Title: Hordeum vulgare M0YQK2 (Uncharacterized protein)

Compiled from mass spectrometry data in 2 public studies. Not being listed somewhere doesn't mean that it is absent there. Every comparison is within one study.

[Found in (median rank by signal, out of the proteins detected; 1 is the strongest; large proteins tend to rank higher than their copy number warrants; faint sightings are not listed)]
root	no. 190 of 1900 (1 study)
shoot	no. 940 of 1800 (1 study)
root tip	no. 1600 of 3900 (1 study)

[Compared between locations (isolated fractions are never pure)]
shoot vs root, untreated — Hordeum vulgare — 5.1-fold lower (n=3)